# CRK11 (Cysteine-rich receptor-like protein kinase 11), Arabidopsis thaliana

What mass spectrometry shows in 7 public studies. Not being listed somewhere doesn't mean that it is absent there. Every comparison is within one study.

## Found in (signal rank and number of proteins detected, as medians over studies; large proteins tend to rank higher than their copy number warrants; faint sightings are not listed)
* root: #3200 of 7100 (2 studies, 3100 to 3300)
* whole plant: #7100 of 10000 (1 study)

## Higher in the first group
* ciaf1-1 mutant vs wild type Col-0 — leaves of mature rosette of Arabidopsis thaliana — 1.4x (n=2)
* pNHP1 line vs wild type — leaves of 28-day-old Arabidopsis thaliana plants — 3x (n=3)
* pNHP2 line vs wild type — leaves of 28-day-old Arabidopsis thaliana plants — 3.2x (n=3)
* snap33-1 mutant vs wild type — 12-day-old Arabidopsis thaliana seedlings — 4x (n=3)

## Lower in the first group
* 10 mM KNO3 vs 1 mM KNO3, in anac mutant — roots of 11-day-old Arabidopsis thaliana seedlings — 1.7x (n=3)

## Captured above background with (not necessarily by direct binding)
* YFP-RH3 pull-down vs untransformed control, Pst DC3000 hrcC- inoculated — anti-GFP pull-downs from leaves of adult Arabidopsis thaliana plants inoculated with Pseudomonas syringae pv. tomato DC3000 hrcC- — quantified only in RH3 hrcC- (n=3)
* YFP-RH3 pull-down vs untransformed control, Pst DC3000 (HopZ1a) inoculated — anti-GFP pull-downs from leaves of adult Arabidopsis thaliana plants inoculated with Pseudomonas syringae pv. tomato DC3000 (HopZ1a) — quantified only in RH3 HopZ1a (n=3)